== Alpha-methylacyl-CoA racemase (AMACR) in Equus caballus ==

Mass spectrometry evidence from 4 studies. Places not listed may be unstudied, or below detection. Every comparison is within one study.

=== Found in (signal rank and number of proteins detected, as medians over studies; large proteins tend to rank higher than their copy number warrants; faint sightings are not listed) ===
left ventricle [#1400 of 2700 (1 study)]
left atrium [#1500 of 2800 (2 studies, 1200 to 1700)]
right atrium [#1600 of 3000 (1 study)]
superficial digital flexor tendon [#2400 of 4600 (1 study)]
articular cartilage [#2100 of 3000 (1 study)]